Methyl galactopyranoside

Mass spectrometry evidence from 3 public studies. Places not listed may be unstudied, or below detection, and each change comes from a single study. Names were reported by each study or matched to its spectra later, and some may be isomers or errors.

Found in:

- feces (Homo sapiens with microbial community); 1 study
- leaf (Lactuca sativa); 1 study
- cultured cells (Staphylococcus aureus); 1 study

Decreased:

- cells of Staphylococcus aureus hVISA strain MM66 | VISA mutant 2 vs parent strain MM66 | 2.1× (n=3)
- cells of Staphylococcus aureus hVISA strain MM66 | VISA mutant 3 vs parent strain MM66 | 2.6× (n=3)